**Anthranilate-1-O-sophoroside**

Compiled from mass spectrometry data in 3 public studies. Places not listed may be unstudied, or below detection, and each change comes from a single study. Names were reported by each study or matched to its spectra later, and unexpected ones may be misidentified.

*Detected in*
* mother bulb (Corydalis yanhusuo)  1 study
* son bulb (Corydalis yanhusuo)  1 study
* fruit (Eriobotrya japonica)  1 study
* fruit (Prunus armeniaca)  1 study

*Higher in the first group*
* maturity period vs expansion period — mother bulbs of field-grown Corydalis yanhusuo — 3.6x (n=3)
* maturity period vs expansion period — son bulbs of field-grown Corydalis yanhusuo — 7x (n=3)

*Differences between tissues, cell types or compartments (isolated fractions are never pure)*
* son bulb vs mother bulb, expansion period — Corydalis yanhusuo — 1.7x lower (n=3)